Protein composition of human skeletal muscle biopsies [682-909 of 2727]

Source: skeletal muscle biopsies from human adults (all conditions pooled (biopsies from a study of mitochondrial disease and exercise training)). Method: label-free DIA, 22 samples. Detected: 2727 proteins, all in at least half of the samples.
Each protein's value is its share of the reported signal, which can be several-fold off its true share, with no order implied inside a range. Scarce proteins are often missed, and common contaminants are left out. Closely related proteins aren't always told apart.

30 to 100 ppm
  ABHD14B (Putative protein-lysine deacylase ABHD14B) [Q96IU4]
  ABLIM2 (Actin-binding LIM protein 2) [Q6H8Q1]
  ACAD9 (Complex I assembly factor ACAD9, mitochondrial) [Q9H845]
  ACOT9 (Acyl-coenzyme A thioesterase 9, mitochondrial) [Q9Y305]
  ACTR1A (Alpha-centractin) [P61163]
  ACTR1B (Beta-centractin) [P42025]
  AFG3L2 (Mitochondrial inner membrane m-AAA protease component AFG3L2) [Q9Y4W6]
  ANK2 (Isoform of Q01484, Ankyrin 2) [H0Y933]
  ANK3 (Ankyrin-3) [Q12955]
  AP1M1 (AP-1 complex subunit mu-1) [Q9BXS5]
  APOC1 (Apolipoprotein C-I) [P02654]
  APOH (Beta-2-glycoprotein 1) [P02749]
  ARF5 (ADP-ribosylation factor 5) [P84085]
  ARHGDIA (Rho GDP-dissociation inhibitor 1) [P52565]
  ARL8B (ADP-ribosylation factor-like protein 8B) [Q9NVJ2]
  ASS1 (Argininosuccinate synthase) [P00966]
  ATAD3A (ATPase family AAA domain-containing protein 3A) [Q9NVI7]
  ATIC (Bifunctional purine biosynthesis protein ATIC) [P31939]
  BTF3L4 (Transcription factor BTF3 homolog 4) [Q96K17]
  BZW2 (eIF5-mimic protein 1) [Q9Y6E2]
  C3 (Complement C3) [P01024]
  CACNB1 (Voltage-dependent L-type calcium channel subunit beta-1) [Q02641]
  CALR (Calreticulin) [P27797]
  CALU (Calumenin) [O43852]
  CAMK2G (Calcium/calmodulin-dependent protein kinase type II subunit gamma) [Q13555]
  CAPN1 (Calpain-1 catalytic subunit) [P07384]
  CAPN2 (Calpain-2 catalytic subunit) [P17655]
  CARNS1 (Carnosine synthase 1) [A5YM72]
  CCT2 (T-complex protein 1 subunit beta) [P78371]
  CCT3 (T-complex protein 1 subunit gamma) [P49368]
  CCT4 (T-complex protein 1 subunit delta) [P50991]
  CCT6A (T-complex protein 1 subunit zeta) [P40227]
  CCT7 (T-complex protein 1 subunit eta) [Q99832]
  CDC42 (Cell division control protein 42 homolog) [P60953]
  CIRBP (Cold-inducible RNA-binding protein) [Q14011]
  CISD2 (CDGSH iron-sulfur domain-containing protein 2) [Q8N5K1]
  CLU (Clusterin) [P10909]
  CMA1 (Chymase) [P23946]
  CMYA5 (Cardiomyopathy-associated protein 5) [Q8N3K9]
  CNRIP1 (CB1 cannabinoid receptor-interacting protein 1) [Q96F85]
  COL15A1 (Collagen alpha-1(XV) chain) [P39059]
  COL18A1 (Collagen alpha-1(XVIII) chain) [P39060]
  COPS2 (COP9 signalosome complex subunit 2) [P61201]
  COPS4 (COP9 signalosome complex subunit 4) [Q9BT78]
  COPS7A (COP9 signalosome complex subunit 7a) [Q9UBW8]
  COQ5 (2-methoxy-6-polyprenyl-1,4-benzoquinol methylase, mitochondrial) [Q5HYK3]
  COQ7 (NADPH-dependent 3-demethoxyubiquinone 3-hydroxylase, mitochondrial) [Q99807]
  CORO6 (Coronin-6) [Q6QEF8]
  COX17 (Isoform of Q14061, Cytochrome c oxidase copper chaperone COX17) [H7C4E5]
  CPA3 (Mast cell carboxypeptidase A) [P15088]
  CPT2 (Carnitine O-palmitoyltransferase 2, mitochondrial) [P23786]
  CRIP1 (Cysteine-rich protein 1) [P50238]
  CRYZ (Quinone oxidoreductase) [Q08257]
  CYB5B (Cytochrome b5 type B) [O43169]
  CZIB (CXXC motif containing zinc binding protein) [Q9NWV4]
  DCTN1 (Dynactin subunit 1) [Q14203]
  DHTKD1 (2-oxoadipate dehydrogenase complex component E1) [Q96HY7]
  DIABLO (Diablo IAP-binding mitochondrial protein) [Q9NR28]
  DNAJA2 (DnaJ homolog subfamily A member 2) [O60884]
  DNM1L (Dynamin-1-like protein) [O00429]
  DYNC1I2 (Cytoplasmic dynein 1 intermediate chain 2) [Q13409]
  DYNLL2 (Dynein light chain 2, cytoplasmic) [Q96FJ2]
  EEF1A1/EEF1A1P5 (Elongation factor 1-alpha 1) [P68104]
  EIF1B (Eukaryotic translation initiation factor 1b) [O60739]
  EIF2S1 (Eukaryotic translation initiation factor 2 subunit 1) [P05198]
  EIF3G (Eukaryotic translation initiation factor 3 subunit G) [O75821]
  EIF3J (Eukaryotic translation initiation factor 3 subunit J) [O75822]
  EIF3K (Eukaryotic translation initiation factor 3 subunit K) [Q9UBQ5]
  EIF4G1 (Eukaryotic translation initiation factor 4 gamma 1) [Q04637]
  EIF4H (Eukaryotic translation initiation factor 4H) [Q15056]
  EIF5 (Eukaryotic translation initiation factor 5) [P55010]
  ERLIN1 (Erlin-1) [O75477]
  ERLIN2 (Erlin-2) [O94905]
  FAH (Fumarylacetoacetase) [P16930]
  FAHD1 (Oxaloacetate tautomerase FAHD1, mitochondrial) [Q6P587]
  FBN1 (Fibrillin-1) [P35555]
  FHOD1 (FH1/FH2 domain-containing protein 1) [Q9Y613]
  FTL (Ferritin light chain) [P02792]
  GAMT (Guanidinoacetate N-methyltransferase) [Q14353]
  GC (Vitamin D-binding protein) [P02774]
  GRB2 (Growth factor receptor-bound protein 2) [P62993]
  GSTK1 (Glutathione S-transferase kappa 1) [Q9Y2Q3]
  H2AZ2 (Histone H2A.V) [Q71UI9]
  HBG1 (Hemoglobin subunit gamma-1) [P69891]
  HBG2 (Hemoglobin subunit gamma-2) [P69892]
  HBS1L (HBS1-like protein) [Q9Y450]
  HDGF (Hepatoma-derived growth factor) [P51858]
  HNRNPA1 (Heterogeneous nuclear ribonucleoprotein A1) [P09651]
  HNRNPAB (Heterogeneous nuclear ribonucleoprotein A/B) [Q99729]
  HNRNPC (Heterogeneous nuclear ribonucleoproteins C1/C2) [P07910]
  HNRNPD (Heterogeneous nuclear ribonucleoprotein D0) [Q14103]
  HSD17B10 (3-hydroxyacyl-CoA dehydrogenase type-2) [Q99714]
  HSD17B12 (Very-long-chain 3-oxoacyl-CoA reductase) [Q53GQ0]
  HSPA4 (Heat shock 70 kDa protein 4) [P34932]
  IDH3G (Isocitrate dehydrogenase [NAD] subunit gamma, mitochondrial) [P51553]
  IDI1 (Isopentenyl-diphosphate Delta-isomerase 1) [Q13907]
  IGHG3 (Immunoglobulin heavy constant gamma 3) [P01860]
  ILK (Scaffold protein ILK) [Q13418]
  IMPA1 (Inositol monophosphatase 1) [P29218]
  JPH2 (Junctophilin-2) [Q9BR39]
  KNG1 (Kininogen-1) [P01042]
  KPNA3 (Importin subunit alpha-4) [O00505]
  KPNB1 (Importin subunit beta-1) [Q14974]
  L2HGDH (L-2-hydroxyglutarate dehydrogenase, mitochondrial) [Q9H9P8]
  LRRC47 (Leucine-rich repeat-containing protein 47) [Q8N1G4]
  LTA4H (Leukotriene A-4 hydrolase) [P09960]
  LYRM7 (Complex III assembly factor LYRM7) [Q5U5X0]
  MACROH2A1 (Core histone macro-H2A.1) [O75367]
  MAP2K6 (Dual specificity mitogen-activated protein kinase kinase 6) [P52564]
  MAPK9 (Mitogen-activated protein kinase 9) [P45984]
  MAT2A (S-adenosylmethionine synthase isoform type-2) [P31153]
  ME1 (NADP-dependent malic enzyme) [P48163]
  MECR (Enoyl-[acyl-carrier-protein] reductase, mitochondrial) [Q9BV79]
  MIX23 (Protein MIX23) [Q4VC31]
  MPI (Mannose-6-phosphate isomerase) [P34949]
  MSN (Moesin) [P26038]
  MT-ATP8 (ATP synthase F(0) complex subunit 8) [P03928]
  MT-CYB (Cytochrome b) [P00156]
  MT-ND4 (NADH-ubiquinone oxidoreductase chain 4) [P03905]
  MTCH2 (Mitochondrial carrier homolog 2) [Q9Y6C9]
  MTHFD1 (C-1-tetrahydrofolate synthase, cytoplasmic) [P11586]
  MTPN (Myotrophin) [P58546]
  MYH14 (Myosin-14) [Q7Z406]
  MYH8 (Myosin-8) [P13535]
  MYL12B/MYL12A (Myosin regulatory light chain 12B) [O14950]
  MYL4 (Myosin light chain 4) [P12829]
  MYL6 (Myosin light polypeptide 6) [P60660]
  NAP1L4 (Nucleosome assembly protein 1-like 4) [Q99733]
  NDUFV3 (NADH dehydrogenase [ubiquinone] flavoprotein 3, mitochondrial) [P56181]
  NEXN (Nexilin) [Q0ZGT2]
  NID1 (Nidogen-1) [P14543]
  NID2 (Nidogen-2) [Q14112]
  NOL3 (Nucleolar protein 3) [O60936]
  NSFL1C (NSFL1 cofactor p47) [Q9UNZ2]
  NUCKS1 (Nuclear ubiquitous casein and cyclin-dependent kinase substrate 1) [Q9H1E3]
  OSBP (Oxysterol-binding protein 1) [P22059]
  PAICS (Bifunctional phosphoribosylaminoimidazole carboxylase/phosphoribosylaminoimidazole succinocarboxamide synthetase) [P22234]
  PCBD1 (Pterin-4-alpha-carbinolamine dehydratase) [P61457]
  PDCD6IP (Programmed cell death 6-interacting protein) [Q8WUM4]
  PDIA3 (Protein disulfide-isomerase A3) [P30101]
  PGM5 (Phosphoglucomutase-like protein 5) [Q15124]
  PGP (Glycerol-3-phosphate phosphatase) [A6NDG6]
  PGRMC2 (Membrane-associated progesterone receptor component 2) [O15173]
  PHKA2 (Phosphorylase b kinase regulatory subunit alpha, liver isoform) [P46019]
  PHKB (Phosphorylase b kinase regulatory subunit beta) [Q93100]
  PHKG1 (Phosphorylase b kinase gamma catalytic chain, skeletal muscle/heart isoform) [Q16816]
  PLAA (Phospholipase A-2-activating protein) [Q9Y263]
  PNPO (Pyridoxine-5'-phosphate oxidase) [Q9NVS9]
  PPIF (Peptidyl-prolyl cis-trans isomerase F, mitochondrial) [P30405]
  PPM1B (Protein phosphatase 1B) [O75688]
  PPP1R1A (Protein phosphatase 1 regulatory subunit 1A) [Q13522]
  PPP1R2 (Protein phosphatase inhibitor 2) [P41236]
  PRR33 (Isoform of A8MZF0, Proline rich 33) [A0A1W2PPC1]
  PSMA1 (Proteasome subunit alpha type-1) [P25786]
  PSMA3 (Proteasome subunit alpha type-3) [P25788]
  PSMA4 (Proteasome subunit alpha type-4) [P25789]
  PSMA7 (Proteasome subunit alpha type-7) [O14818]
  PSMB5 (Proteasome subunit beta type-5) [P28074]
  PSMB6 (Proteasome subunit beta type-6) [P28072]
  PSMB7 (Proteasome subunit beta type-7) [Q99436]
  PSMC3 (26S proteasome regulatory subunit 6A) [P17980]
  PSMD2 (26S proteasome non-ATPase regulatory subunit 2) [Q13200]
  PSME1 (Proteasome activator complex subunit 1) [Q06323]
  PTGES3 (Prostaglandin E synthase 3) [Q15185]
  PTGR1 (Prostaglandin reductase 1) [Q14914]
  PUDP (Pseudouridine-5'-phosphatase) [Q08623]
  RACK1 (Isoform of P63244, Small ribosomal subunit protein RACK1) [D6R9Z1]
  RAP1A (Ras-related protein Rap-1A) [P62834]
  RPL10A (Large ribosomal subunit protein uL1) [P62906]
  RPL17 (Large ribosomal subunit protein uL22) [P18621]
  RPL22 (Large ribosomal subunit protein eL22) [P35268]
  RPL23A (Large ribosomal subunit protein uL23) [P62750]
  RPL24 (Large ribosomal subunit protein eL24) [P83731]
  RPL26 (Large ribosomal subunit protein uL24) [P61254]
  RPL27 (Large ribosomal subunit protein eL27) [P61353]
  RPL28 (Large ribosomal subunit protein eL28) [P46779]
  RPL3L (Ribosomal protein uL3-like) [Q92901]
  RPL5 (Large ribosomal subunit protein uL18) [P46777]
  RPL6 (Large ribosomal subunit protein eL6) [Q02878]
  RPL7A (Large ribosomal subunit protein eL8) [P62424]
  RPLP0 (Large ribosomal subunit protein uL10) [P05388]
  RPS13 (Small ribosomal subunit protein uS15) [P62277]
  RPS16 (Small ribosomal subunit protein uS9) [P62249]
  RPS25 (Small ribosomal subunit protein eS25) [P62851]
  RPS26 (Small ribosomal subunit protein eS26) [P62854]
  RPS3 (Small ribosomal subunit protein uS3) [P23396]
  RPS4X (Small ribosomal subunit protein eS4, X isoform) [P62701]
  RPS6KA3 (Ribosomal protein S6 kinase alpha-3) [P51812]
  RPSA (Small ribosomal subunit protein uS2) [P08865]
  RUVBL1 (RuvB-like 1) [Q9Y265]
  S100A4 (Protein S100-A4) [P26447]
  SCCPDH (Saccharopine dehydrogenase-like oxidoreductase) [Q8NBX0]
  SERPINC1 (Antithrombin-III) [P01008]
  SGCB (Beta-sarcoglycan) [Q16585]
  SGCD (Delta-sarcoglycan) [Q92629]
  SLC16A1 (Monocarboxylate transporter 1) [P53985]
  SLC25A20 (Mitochondrial carnitine/acylcarnitine carrier protein) [O43772]
  SLC4A1 (Band 3 anion transport protein) [P02730]
  SPTB (Spectrin beta chain, erythrocytic) [P11277]
  SPTBN1 (Spectrin beta chain, non-erythrocytic 1) [Q01082]
  SSBP1 (Single-stranded DNA-binding protein, mitochondrial) [Q04837]
  SSPN (Sarcospan) [Q14714]
  STAC3 (SH3 and cysteine-rich domain-containing protein 3) [Q96MF2]
  STAU2 (Double-stranded RNA-binding protein Staufen homolog 2) [Q9NUL3]
  SUCLG2 (Succinate--CoA ligase [GDP-forming] subunit beta, mitochondrial) [Q96I99]
  TACO1 (Translational activator of cytochrome c oxidase 1) [Q9BSH4]
  TFAM (Transcription factor A, mitochondrial) [Q00059]
  TGM2 (Protein-glutamine gamma-glutamyltransferase 2) [P21980]
  TIMM44 (Mitochondrial import inner membrane translocase subunit TIM44) [O43615]
  TIMM8A (Mitochondrial import inner membrane translocase subunit Tim8 A) [O60220]
  TLN2 (Talin-2) [Q9Y4G6]
  TMEM143 (Transmembrane protein 143) [Q96AN5]
  TMEM205 (Transmembrane protein 205) [Q6UW68]
  TOMM70 (Mitochondrial import receptor subunit TOM70) [O94826]
  TPSB2/TPSAB1 (Tryptase beta-2) [P20231]
  TRIM54 (Tripartite motif-containing protein 54) [Q9BYV2]
  TSPO (Translocator protein) [P30536]
  TST (Thiosulfate sulfurtransferase) [Q16762]
  TUBA8 (Tubulin alpha-8 chain) [Q9NY65]
  TWF2 (Twinfilin-2) [Q6IBS0]
  TXNDC17 (Thioredoxin domain-containing protein 17) [Q9BRA2]
  UBAC1 (Ubiquitin-associated domain-containing protein 1) [Q9BSL1]
  UCHL3 (Ubiquitin carboxyl-terminal hydrolase isozyme L3) [P15374]
  USO1 (General vesicular transport factor p115) [O60763]
  USP5 (Ubiquitin carboxyl-terminal hydrolase 5) [P45974]
  VAMP5 (Vesicle-associated membrane protein 5) [O95183]
  VPS25 (Vacuolar protein-sorting-associated protein 25) [Q9BRG1]
  VWA8 (von Willebrand factor A domain-containing protein 8) [A3KMH1]